## Dolichyl-diphosphooligosaccharide--protein glycosyltransferase subunit 1 (A0A8V1AFT8), Gallus gallus

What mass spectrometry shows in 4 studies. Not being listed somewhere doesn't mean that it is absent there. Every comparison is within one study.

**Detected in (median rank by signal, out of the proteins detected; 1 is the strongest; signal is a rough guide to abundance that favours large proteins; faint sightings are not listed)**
  embryonic fibroblasts — #33 of 2300 (1 study)
  liver — #360 of 5300 (1 study)
  brain — #490 of 6300 (1 study)
  DT40 cells — #480 of 4100 (1 study)

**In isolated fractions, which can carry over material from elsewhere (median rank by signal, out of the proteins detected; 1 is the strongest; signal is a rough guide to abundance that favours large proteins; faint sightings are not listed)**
  DT40 cells, chromatin — #840 of 4200 (1 study)